Cricetulus griseus DnaJ heat shock protein family (Hsp40) member B1 (Dnajb1)

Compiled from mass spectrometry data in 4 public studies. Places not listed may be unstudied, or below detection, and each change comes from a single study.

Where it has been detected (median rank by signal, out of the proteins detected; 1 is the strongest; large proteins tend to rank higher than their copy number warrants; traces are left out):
  V79 cells  no. 960 of 2200 (1 study)
  CHO-K1 cells  no. 1500 of 4400 (3 studies, 1400 to 1600)
  CHO-K1GS cells  no. 2900 of 4700 (1 study)